# P0DOX4 (Immunoglobulin epsilon heavy chain), Homo sapiens

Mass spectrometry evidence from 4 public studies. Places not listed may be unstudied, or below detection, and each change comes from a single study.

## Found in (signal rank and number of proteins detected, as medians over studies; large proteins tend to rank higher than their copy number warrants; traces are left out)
  vitreous humor — no. 320 of 640 (1 study)
  wound fluid — no. 440 of 750 (1 study)
  lung — no. 5000 of 8800 (1 study)

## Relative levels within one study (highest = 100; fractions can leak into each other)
  fractions of blood plasma: extracellular vesicles 100, whole 54